Homo sapiens FP565260.2 novel protein

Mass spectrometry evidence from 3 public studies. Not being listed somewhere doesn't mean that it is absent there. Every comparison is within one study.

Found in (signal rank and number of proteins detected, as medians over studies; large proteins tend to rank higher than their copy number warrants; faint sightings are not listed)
- cervical squamous cell carcinoma cells; no. 1200 of 6300 (1 study)
- NALM-6 cells; no. 2400 of 8100 (1 study)

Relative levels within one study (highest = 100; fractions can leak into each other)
- MHH-CALL-2 cells 100, ALL-PO cells 97, COG-LL-355h cells 75, NALL-1 cells 69, down to NALM-6 cells 36